## Cyp1a1 – Cytochrome P450 1A1 in Mus musculus

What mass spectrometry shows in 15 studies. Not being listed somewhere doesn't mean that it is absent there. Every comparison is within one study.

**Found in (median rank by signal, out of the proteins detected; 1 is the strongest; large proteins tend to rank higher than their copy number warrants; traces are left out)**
• Hepa 1-6 cells  no. 1800 of 6100 (2 studies, 1700 to 1800)
• adipose tissue  no. 2800 of 6500 (1 study)
• liver sinusoidal endothelial cells  no. 2900 of 6500 (1 study)
• brown adipose tissue  no. 3100 of 4700 (1 study)
• lung  no. 4800 of 7900 (5 studies, 820 to 5400)

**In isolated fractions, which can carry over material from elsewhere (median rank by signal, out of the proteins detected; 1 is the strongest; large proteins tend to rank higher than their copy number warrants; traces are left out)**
• lung, extracellular vesicles  no. 550 of 3600 (1 study)

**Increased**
• primary B cells from mouse lymph nodes | activated vs naive | quantified only in Activated control (n=3)
• mouse MH22a hepatoma cells | tirapazamine-resistant subline (kept in 5 µM tirapazamine) vs parental line | 1.7× (n=3)

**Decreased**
• interscapular brown adipose tissue of mice | high-fat diet vs normal chow diet | 24× (n=4)
• mouse Hepa1-6 hepatoma cells | 6-AN/Cys@ZIF-8 (24 h) vs untreated | 1.6× (n=4)
• lung tissue of adult male ICR mice | LPS-induced acute lung injury vs saline control | 1.8× (n=3)
• lung of adult C57BL/6J mice | bleomycin (21 days) vs PBS, in wild type | 2.2× (n=3)